Title: Homo sapiens TLE3 – Transducin-like enhancer protein 3 (entries 1 to 279 of 558)

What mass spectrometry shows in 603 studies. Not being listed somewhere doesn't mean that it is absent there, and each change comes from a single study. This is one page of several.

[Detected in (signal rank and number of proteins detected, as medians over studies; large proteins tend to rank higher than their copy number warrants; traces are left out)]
- MKN cells	no. 270 of 2200 (1 study)
- HMy2.C1R cells	no. 730 of 7700 (1 study)
- Flp-In T-REx 293 cells	no. 940 of 8300 (1 study)
- VCaP cells	no. 930 of 7100 (1 study)
- D283 Med cells	no. 1300 of 9600 (1 study)
- LM2 cells	no. 1200 of 7400 (1 study)
- HEK293A cells	no. 920 of 4400 (1 study)
- stem cell-derived cerebral organoids	no. 1100 of 5600 (1 study)
- SiHa cells	no. 550 of 1400 (1 study)
- NCI-H660 cells	no. 1400 of 9500 (1 study)
- 143B cells	no. 990 of 4500 (1 study)
- trophectoderm-like cells	no. 1400 of 8600 (1 study)
- MAST109 cells	no. 1400 of 8700 (1 study)
- OPM-2 cells	no. 1400 of 8100 (1 study)
- mammary xenograft tumor (Homo sapiens with Mus musculus)	no. 1400 of 8100 (1 study)
- HD-MB03 cells	no. 1100 of 4300 (2 studies, 650 to 1500)
- SW620 cells	no. 1300 of 6500 (5 studies, 760 to 2400)
- Merkel cell carcinoma xenograft tumor (Homo sapiens with Mus musculus)	no. 1800 of 11000 (1 study)
- soleus muscle	no. 1300 of 5800 (1 study)
- hESC-derived organoids	no. 1500 of 7200 (1 study)
- lymphoma cell lines	no. 1700 of 9100 (1 study)
- SW480 cells	no. 1500 of 6900 (7 studies, 430 to 3400)
- neural stem cells	no. 1700 of 8400 (2 studies, 1600 to 1700)
- SW480 and SW620 cells	no. 1100 of 3700 (1 study)
- LNCaP cells	no. 1300 of 5000 (8 studies, middle half 1300 to 1600)
- LP-1 cells	no. 1800 of 8100 (1 study)
- OCI-Ly1 cells	no. 1800 of 7900 (1 study)
- HEK293 Flp-In cells	no. 1900 of 8400 (1 study)
- Mast97 cells	no. 1900 of 8700 (1 study)
- T-REx-293 cells	no. 1700 of 7100 (2 studies, 1700 to 1800)
- NCI-H1568 cells	no. 1800 of 7200 (1 study)
- KM12L4a cells	no. 1600 of 5600 (1 study)
- HSMM-C3 cells	no. 1400 of 4100 (1 study)
- BT-474 cells	no. 1900 of 8000 (2 studies, 1200 to 2600)
- TEX cells	no. 1800 of 6800 (1 study)
- mammary epithelial and breast cancer cell lines	no. 1400 of 4300 (1 study)
- prostate cancer cells	no. 2200 of 9600 (1 study)
- HEK293 cells	no. 1700 of 6000 (44 studies, middle half 1300 to 2000)
- QBI-293 cells	no. 1900 of 7000 (1 study)
- LM3 cells	no. 1600 of 5300 (1 study)
- breast tumor	no. 1600 of 4900 (3 studies, 1300 to 3600)
- KG-1 cells	no. 1800 of 6000 (1 study)
- SEM cells	no. 2100 of 8100 (1 study)
- NCI-H929 cells	no. 2100 of 8500 (1 study)
- LPS141 cells	no. 1900 of 6600 (1 study)
- KCNR cells	no. 2200 of 8700 (1 study)
- KG-1a cells	no. 1800 of 6000 (1 study)
- foreskin fibroblasts	no. 2200 of 9000 (1 study)
- MFM223 and MDA-MB-231 cells	no. 2000 of 6900 (1 study)
- KBM-7 cells	no. 2100 of 7500 (1 study)
- Flp-In 293 cells	no. 2200 of 7700 (1 study)
- Ewing sarcoma cells	no. 2100 of 7300 (1 study)
- BeWo b30 cells	no. 1600 of 4000 (1 study)
- brain organoids (Homo sapiens with Oropouche virus)	no. 1800 of 5200 (1 study)
- HEK293T cells	no. 1900 of 5500 (42 studies, middle half 1600 to 2200)
- PSN1 cells	no. 2400 of 8900 (1 study)
- HEK293T cells (Homo sapiens with Severe acute respiratory syndrome coronavirus 2)	no. 1800 of 5200 (1 study)
- iPSC-derived midbrain progenitor cells	no. 2100 of 6700 (1 study)
- frontal lobe	no. 1400 of 3000 (1 study)
- Jurkat cells	no. 2100 of 6400 (14 studies, middle half 1800 to 2400)
- RC-K8 cells	no. 2300 of 7800 (1 study)
- 22Rv1 cells	no. 1900 of 5600 (6 studies, 1100 to 3200)
- SH-SY5Y cells	no. 2300 of 7500 (11 studies, middle half 1800 to 2900)
- DKFZ-BT40 cells	no. 2000 of 5600 (1 study)
- pleura	no. 2000 of 5500 (1 study)
- neutrophils	no. 1700 of 3900 (2 studies, 620 to 2700)
- 293T cells (Homo sapiens with Severe acute respiratory syndrome coronavirus 2)	no. 2300 of 7600 (1 study)
- 293T cells	no. 2300 of 7600 (1 study)
- BT-549 cells	no. 2200 of 7000 (1 study)
- peripheral blood leukocytes	no. 1700 of 4100 (1 study)
- UT-7 cells	no. 2100 of 5900 (1 study)
- iPSC-derived astrocytes (Homo sapiens with JC polyomavirus)	no. 2400 of 7600 (1 study)
- SK-N-BE(2) cells	no. 2200 of 6600 (2 studies, 2200 to 2300)
- SU.86.86 cells	no. 2500 of 7900 (1 study)
- induced neurons	no. 2400 of 7600 (3 studies, 2200 to 3100)
- CD34+ hematopoietic stem/progenitor cells	no. 2300 of 7000 (1 study)
- SW1463 cells	no. 2600 of 8600 (1 study)
- GP2d cells	no. 2200 of 6200 (1 study)
- Ewing sarcoma xenograft tumors (Homo sapiens with Mus musculus)	no. 2100 of 5600 (1 study)
- thymus	no. 1600 of 3100 (1 study)
- mobilized peripheral blood CD34+ cells	no. 2600 of 8300 (1 study)
- DKFZ-BT66 cells	no. 2200 of 5700 (1 study)
- HPAC cells	no. 2300 of 6100 (1 study)
- MDA-MB-468 cells	no. 3000 of 11000 (1 study)
- MOLT-4 cells	no. 2200 of 5600 (2 studies, 1400 to 2900)
- HAP1 cells	no. 2400 of 7000 (12 studies, middle half 2200 to 3100)
- SET-2 cells	no. 2200 of 5900 (1 study)
- tonsil	no. 1700 of 3600 (2 studies, 1300 to 2200)
- U937 cells	no. 2300 of 6100 (4 studies, 1800 to 2900)
- MV4-11 cells	no. 2500 of 7000 (4 studies, 2200 to 2500)
- NCI-H292 cells	no. 2300 of 6000 (1 study)
- LUHMES cells	no. 2000 of 4700 (2 studies, 1100 to 3000)
- U1 cells (Homo sapiens with Human immunodeficiency virus 1)	no. 2400 of 6400 (1 study)
- A673 cells	no. 2300 of 5900 (2 studies, 2200 to 2500)
- TT cells	no. 2700 of 8100 (1 study)
- COR-L24 cells	no. 2800 of 8500 (1 study)
- memory T cells	no. 2300 of 5500 (1 study)
- prostate cancer organoids	no. 2600 of 7100 (1 study)
- EGI-1 cells	no. 2400 of 5800 (1 study)
- OE33 cells	no. 2300 of 5500 (1 study)
- cervical squamous cell carcinoma cells	no. 2500 of 6300 (1 study)
- leukemic stem/progenitor cells	no. 2800 of 7800 (1 study)
- MCF-7 cells	no. 2500 of 6100 (22 studies, middle half 2000 to 2800)
- blood neutrophils	no. 2100 of 4400 (4 studies, 1200 to 2500)
- OECM-1 cells	no. 2600 of 6700 (1 study)
- MM.1S cells	no. 2400 of 5600 (8 studies, middle half 1800 to 2700)
- H441 cells	no. 2800 of 7700 (2 studies, 2500 to 3100)
- gastric cancer cell lines	no. 2800 of 7500 (1 study)
- spleen	no. 1800 of 3200 (1 study)
- Kasumi-1 cells	no. 2300 of 5000 (2 studies, 1500 to 3100)
- neural progenitor cells	no. 2800 of 7300 (3 studies, 2700 to 2900)
- naive T cells	no. 2400 of 5400 (1 study)
- renal proximal tubular epithelial cells	no. 2800 of 7500 (1 study)
- renal proximal tubular epithelial cells (Homo sapiens with BK polyomavirus)	no. 2800 of 7500 (1 study)
- imBMEP-A cells	no. 1900 of 3500 (1 study)
- A549-ACE2 cells	no. 2500 of 5700 (2 studies, 1900 to 3000)
- THP-1 macrophages	no. 2400 of 5500 (4 studies, 2000 to 3400)
- monocyte-derived macrophages	no. 2500 of 5900 (3 studies, 1400 to 3100)
- NB4 cells	no. 2500 of 6000 (1 study)
- Burkitt lymphoma tumor	no. 2300 of 4900 (1 study)
- KM12C cells	no. 2700 of 6800 (1 study)
- KM12 cells	no. 2700 of 6700 (1 study)
- HL-60 cells	no. 2500 of 5700 (3 studies, 1300 to 3800)
- A375 cells	no. 2700 of 6500 (8 studies, middle half 2500 to 3200)
- iPSC-derived neural cells	no. 3000 of 8300 (1 study)
- colon organoids	no. 2900 of 7500 (1 study)
- pancreatic stroma	no. 2400 of 5300 (1 study)
- A549-ACE2 cells (Homo sapiens with Severe acute respiratory syndrome coronavirus 2)	no. 2500 of 5700 (2 studies, 2000 to 3000)
- cortical plate	no. 1700 of 2600 (1 study)
- SK-N-BE(2) cells (Homo sapiens with Human alphaherpesvirus 3)	no. 2500 of 5600 (1 study)
- cerebral organoids	no. 2800 of 7200 (4 studies, 1800 to 3700)
- BE(2)-C cells	no. 2500 of 5400 (2 studies, 2200 to 2700)
- brainstem organoids	no. 1800 of 3000 (1 study)
- brain	no. 2700 of 6300 (1 study)
- colon	no. 2300 of 4800 (1 study)
- JJN-3 cells	no. 3100 of 8400 (1 study)
- bone marrow plasma cells	no. 2400 of 4900 (2 studies, 2100 to 2700)
- MCF7 and T47D cells	no. 2900 of 7400 (1 study)
- MEL202 R625G-DEG cells	no. 3000 of 7900 (1 study)
- urothelial cells (Homo sapiens with BK polyomavirus)	no. 3000 of 7500 (1 study)
- IMR-32 cells	no. 1900 of 3200 (1 study)
- JeKo-1 cells	no. 2600 of 5500 (1 study)
- tumor	no. 2700 of 6200 (1 study)
- HT-1080 cells	no. 3200 of 8500 (2 studies, 2000 to 4400)
- T47D cells	no. 2400 of 4800 (4 studies, 1900 to 2500)
- urothelial cells	no. 3000 of 7500 (1 study)
- skin	no. 2400 of 4700 (3 studies, 1800 to 2700)
- embryoid bodies	no. 3000 of 7200 (1 study)
- iPSC-derived neurons	no. 2600 of 5700 (4 studies, 2100 to 4800)
- RPMI-8226 cells	no. 2700 of 6200 (2 studies, 2500 to 2900)
- KYSE-270 cells	no. 3200 of 8300 (1 study)
- Expi293F cells	no. 2000 of 3400 (1 study)
- naive pluripotent stem cells	no. 2300 of 4300 (1 study)
- medulloblastoma	no. 3100 of 7700 (2 studies, 2500 to 3700)
- A2780 cells	no. 3100 of 7300 (1 study)
- Huh7 xenograft tumor (Homo sapiens with Mus musculus)	no. 2400 of 4400 (1 study)
- pluripotent stem cell-derived neurons	no. 2300 of 4100 (1 study)
- iPS cells	no. 3000 of 7100 (2 studies, 2500 to 3600)
- SeAx cells	no. 2100 of 3500 (1 study)
- PLB-985 cells	no. 2800 of 5900 (1 study)
- LN-229 cells	no. 1900 of 2900 (1 study)
- LS1034 cells	no. 3200 of 7900 (1 study)
- cortical organoids	no. 2800 of 6100 (1 study)
- CD4+CCR6+ T cells	no. 2600 of 5000 (1 study)
- H460 cells	no. 3000 of 6500 (1 study)
- iPSC-derived microglia	no. 3000 of 6700 (2 studies, 2100 to 4000)
- MO3.13 cells	no. 2100 of 3200 (1 study)
- iPSC-derived neuronal cells	no. 3200 of 7600 (1 study)
- HCT-15 cells	no. 2800 of 5900 (2 studies, 1900 to 3700)
- KMS-34 cells	no. 2500 of 4700 (1 study)
- SUM159PT cells	no. 3000 of 6400 (3 studies, 2100 to 3200)
- K562 cells	no. 2900 of 6100 (21 studies, middle half 2000 to 3300)
- HEL92.1.7 cells	no. 2800 of 5800 (1 study)
- 1321N1 cells	no. 3800 of 11000 (1 study)
- MDA-MB-231 cells	no. 2900 of 6300 (16 studies, middle half 2200 to 4000)
- AsPC-1 cells	no. 2700 of 5300 (2 studies, 2200 to 3200)
- Caco-2 cells	no. 2700 of 5200 (5 studies, 2500 to 3900)
- BT-20 cells	no. 2900 of 6000 (2 studies, 2200 to 3600)
- Huh7 cells (Homo sapiens with Severe acute respiratory syndrome coronavirus 2)	no. 3200 of 7600 (1 study)
- MEG-01 cells	no. 3200 of 7300 (2 studies, 2900 to 3500)
- embryonic stem cells	no. 3400 of 8100 (4 studies, 1400 to 3800)
- K029A cells	no. 3000 of 6600 (1 study)
- induced pluripotent stem cells	no. 3300 of 7700 (14 studies, middle half 2900 to 4000)
- PANC-1 cells	no. 3200 of 7200 (4 studies, 3000 to 3300)
- peripheral blood leukemia cells	no. 2800 of 5600 (3 studies, 2700 to 2900)
- germinal vesicle oocytes	no. 2900 of 6000 (1 study)
- exocrine pancreas parenchyma	no. 2900 of 5900 (1 study)
- intermediate monocytes	no. 2400 of 4100 (1 study)
- anterior lens capsule	no. 2800 of 5500 (1 study)
- SK-MEL-239 cells	no. 2600 of 4700 (1 study)
- granulosa cells	no. 2900 of 5700 (1 study)
- OCI-AML3 cells	no. 3000 of 6000 (1 study)
- SKM-1 cells	no. 3000 of 6000 (1 study)
- urothelial tumoroids	no. 2400 of 3800 (1 study)
- Huh7 cells	no. 3200 of 7200 (5 studies, 2000 to 5800)
- PC-3 cells	no. 3300 of 7500 (5 studies, 1600 to 4100)
- EBC-1 cells	no. 3300 of 7100 (1 study)
- THP-1 cells	no. 3000 of 6100 (8 studies, middle half 2500 to 3900)
- lung tumor	no. 3200 of 6600 (3 studies, 2000 to 3300)
- iPSC-derived retinal pigment epithelium	no. 3400 of 7600 (1 study)
- MOLM-13 cells	no. 3000 of 5800 (3 studies, 1500 to 3900)
- pancreatic islets	no. 3300 of 6900 (1 study)
- pluripotent stem cells	no. 3000 of 5600 (1 study)
- DAOY cells	no. 3000 of 5900 (2 studies, 2900 to 3200)
- HEL cells	no. 2900 of 5500 (1 study)
- RKO cells	no. 3200 of 6600 (4 studies, 2600 to 3900)
- LNCaP AI cells	no. 3300 of 6700 (1 study)
- exocrine pancreas	no. 3300 of 6700 (1 study)
- Ishikawa cells	no. 3300 of 6800 (1 study)
- cultured cancer cells	no. 3600 of 8300 (1 study)
- IMR-90 cells	no. 3800 of 8800 (1 study)
- KM12SM cells	no. 3300 of 6700 (1 study)
- MDA-MB-415 cells	no. 2500 of 4000 (1 study)
- C-28/I2 cells	no. 2500 of 3800 (1 study)
- SK-MEL-2 cells	no. 3300 of 6600 (1 study)
- H4 neuroglioma cells	no. 2400 of 3500 (1 study)
- OCI-AML5 cells	no. 3100 of 5900 (1 study)
- pancreatic cancer cells	no. 3400 of 7000 (2 studies, 2700 to 4100)
- neuroblastoma cells	no. 2500 of 3800 (1 study)
- ARPE-19 cells	no. 3300 of 6600 (2 studies, 3100 to 3500)
- AMO-1 cells	no. 2900 of 5300 (1 study)
- giant cell tumor of bone cells	no. 3400 of 7000 (1 study)
- iPSC-derived dopaminergic neurons	no. 3800 of 8800 (1 study)
- HaCaT cells	no. 3700 of 8400 (3 studies, 3400 to 4300)
- EOL-1 cells	no. 3100 of 5900 (1 study)
- PL-21 cells	no. 3100 of 5700 (1 study)
- HCT116 cells	no. 3500 of 7300 (12 studies, middle half 3000 to 3700)
- skin tumor	no. 3300 of 6500 (1 study)
- melanoma	no. 3500 of 7400 (2 studies, 3100 to 4000)
- LS180 cells	no. 4300 of 11000 (1 study)
- colorectal cancer organoids	no. 3300 of 6300 (2 studies, 2400 to 4200)
- GSC456 glioblastoma stem cells	no. 3500 of 7000 (1 study)
- SNU-387 cells	no. 3300 of 6300 (2 studies, 1600 to 5000)
- medulloblastoma tumor	no. 3800 of 8300 (1 study)
- MCF10A cells	no. 3600 of 7400 (3 studies, 1900 to 4900)
- U2OS cells	no. 3500 of 7000 (10 studies, middle half 3100 to 4200)
- MUTZ-3 cells	no. 2700 of 4200 (1 study)
- OCI-AML2 cells	no. 3300 of 6100 (1 study)
- CD8+ CAR-T cells	no. 3400 of 6400 (1 study)
- AML cells	no. 3300 of 6000 (3 studies, 2400 to 3700)
- telencephalic organoids	no. 3300 of 5900 (1 study)
- colorectal adenoma	no. 3400 of 6300 (2 studies, 3300 to 3400)
- esophagus	no. 3300 of 5900 (2 studies, 3000 to 3600)
- T cells	no. 2800 of 4400 (3 studies, 1200 to 2900)
- breast	no. 3500 of 6600 (2 studies, 2300 to 4700)
- DLD-1 cells	no. 4100 of 8900 (3 studies, 3600 to 4700)
- RD cells	no. 3800 of 7700 (2 studies, 3100 to 4500)
- trophoblast stem cells	no. 3100 of 5200 (2 studies, 2600 to 3600)
- Hs 578T cells	no. 3200 of 5500 (1 study)
- MIA PaCa-2 cells	no. 3600 of 7000 (3 studies, 2800 to 3700)
- double-positive cells	no. 3300 of 5800 (1 study)
- lung	no. 3800 of 7800 (2 studies, 2900 to 4800)
- Mono-Mac-6 cells	no. 3400 of 6000 (1 study)
- skin organoid epidermis	no. 3700 of 7100 (1 study)
- A549 cells	no. 3800 of 7700 (8 studies, middle half 3300 to 5000)
- HepG2 cells	no. 3900 of 8000 (8 studies, middle half 3100 to 4700)
- head and neck squamous cell carcinoma tumor	no. 4200 of 9200 (1 study)
- HCC1937 cells	no. 2800 of 4100 (1 study)
- MM6 cells	no. 3400 of 5900 (1 study)
- iPSC-derived macrophages	no. 3700 of 7200 (2 studies, 3100 to 4400)
- osteosarcoma cells	no. 3700 of 7100 (1 study)
- neurons	no. 3300 of 5800 (1 study)
- high-grade glioma	no. 3000 of 4600 (1 study)
- choroid plexus organoids	no. 3500 of 6300 (1 study)
- T24 cells	no. 3400 of 6100 (2 studies, 1600 to 5300)
- A549-hACE2 cells (Homo sapiens with Severe acute respiratory syndrome coronavirus 2)	no. 3600 of 6700 (1 study)
- SCC13 cells	no. 2900 of 4400 (1 study)
- A549-hACE2 cells	no. 3700 of 6700 (1 study)
- CD34+ bone marrow cells	no. 2900 of 4100 (1 study)
- NT2-D1 cells	no. 3100 of 4800 (1 study)
- organotypic epidermis	no. 3700 of 6700 (1 study)
- cholangiocytes	no. 3900 of 7500 (1 study)
- bronchial epithelial cells (Homo sapiens with Severe acute respiratory syndrome coronavirus 2)	no. 3300 of 5400 (1 study)
- HT-29 cells	no. 4300 of 9100 (3 studies, 2700 to 5800)
- Calu-3 cells (Homo sapiens with Severe acute respiratory syndrome coronavirus 2)	no. 3900 of 7400 (2 studies, 3300 to 4600)
- colorectal tumor	no. 4500 of 10000 (1 study)
- ovarian tumor	no. 3900 of 7300 (3 studies, 3400 to 6200)
- Caco-2 cells (Homo sapiens with Severe acute respiratory syndrome coronavirus 2)	no. 3200 of 5100 (4 studies, 3000 to 4000)
- PNT1A cells	no. 3300 of 5300 (1 study)